Title: Scn1b (Sodium channel regulatory subunit beta-1) in Mus musculus

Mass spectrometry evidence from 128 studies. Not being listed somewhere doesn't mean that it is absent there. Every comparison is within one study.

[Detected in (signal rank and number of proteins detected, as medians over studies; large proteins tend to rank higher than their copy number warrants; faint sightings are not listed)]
frontal cortex; rank 1100 of 4200 (3 studies, 960 to 2200)
cerebellum; rank 1500 of 6300 (6 studies, 1100 to 3000)
cerebrospinal fluid; rank 860 of 1900 (4 studies, 600 to 1200)
quadriceps muscle; rank 1200 of 3100 (3 studies, 1100 to 2400)
brain; rank 1700 of 5900 (28 studies, middle half 1400 to 2200)
hypothalamus; rank 1800 of 6200 (6 studies, 1400 to 2200)
gastrocnemius muscle; rank 1600 of 4100 (3 studies, 1400 to 3100)
cerebral cortex; rank 2000 of 6500 (10 studies, middle half 1200 to 2900)
cortex; rank 1600 of 4200 (3 studies, 1400 to 2400)
hippocampus; rank 1700 of 4700 (32 studies, middle half 1300 to 2300)
thalamus; rank 2500 of 8800 (1 study)
skeletal muscle; rank 1700 of 3800 (5 studies, 1100 to 3000)
muscle; rank 1600 of 3500 (2 studies, 1500 to 1800)
striatum; rank 2200 of 6500 (5 studies, 1500 to 3200)
tibialis anterior muscle; rank 1400 of 2400 (2 studies, 900 to 1900)
mixed forebrain culture; rank 1900 of 3300 (1 study)
nucleus accumbens; rank 2400 of 5400 (1 study)
corpus callosum; rank 2300 of 5100 (2 studies, 1600 to 3100)
hippocampal CA pyramidal cell layer; rank 2000 of 3800 (1 study)
prefrontal cortex; rank 2600 of 5600 (4 studies, 2400 to 3300)
diaphragm; rank 2900 of 6100 (1 study)
soleus muscle; rank 2900 of 4900 (2 studies, 2600 to 3200)
dentate gyrus granule cell layer; rank 2600 of 3700 (1 study)
hippocampal neurons; rank 3900 of 8000 (1 study)
dorsal root ganglion; rank 4500 of 7600 (2 studies, 3400 to 5600)
hippocampal graft (Homo sapiens with Mus musculus); rank 4700 of 7600 (1 study)
forebrain; rank 4700 of 7600 (1 study)
kidney; rank 6700 of 11000 (1 study)

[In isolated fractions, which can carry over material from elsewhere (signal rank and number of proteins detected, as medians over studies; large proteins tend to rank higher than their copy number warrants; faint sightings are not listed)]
brain, extracellular vesicles; rank 240 of 1700 (4 studies, 150 to 760)
striatum, extracellular vesicles; rank 240 of 790 (1 study)
hippocampus, synaptosomes; rank 1400 of 6600 (2 studies, 1200 to 1600)
cerebral cortex, synaptosomes; rank 1700 of 8100 (1 study)
striatum, synaptosomes; rank 1800 of 7800 (1 study)
brain microvessels, microvascular fragments; rank 2100 of 9100 (1 study)

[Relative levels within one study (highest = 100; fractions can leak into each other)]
brain 100, liver 24, kidney 8
brain 100, liver 26, kidney 22
brain 100, skeletal muscle 23
dorsal spinal cord 100, dorsal root ganglion 9

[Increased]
4 weeks vs 1 week of age — brain of C57BL/6J mice — 7.3x (n=9)
CYLD-deficient vs wild-type, day 3 of reprogramming — mouse embryonic fibroblasts and early iPSC colonies during reprogramming with Yamanaka factors — quantified only in KO day 3 (n=3)
GLP-1RA vs vehicle — hypothalamus of male diet-induced obese C57BL/6J mice — 1.6x (n=5)
cligosiban vs vehicle gel, both with imiquimod — back skin of adult mice — 1.6x (n=6)

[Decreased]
cyclopiazonic acid (36 h) vs untreated — cranial motor neurons induced from mouse embryonic stem cells — 1.5x (n=2)
chronic restraint stress vs no stress, both on Western diet — frontal cortex of adult male C57BL/6 mice — quantified only in Western diet (n=8)
p300/CBP double knockout (day 5) vs wild type — tibialis anterior skeletal muscle of adult mice — 1.7x (n=3)

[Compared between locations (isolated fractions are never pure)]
isolated brain endothelial cells vs full brain tissue — Mus musculus — 52x lower (n=4)
dorsal spinal cord vs dorsal root ganglia — Mus musculus — 12x higher (n=6)
kidney vs brain — Mus musculus — 12x lower (n=2)
kidney vs brain — Mus musculus — 4.5x lower (n=2)
liver vs brain — Mus musculus — 4.1x lower (n=2)
liver vs brain — Mus musculus — 3.9x lower (n=2)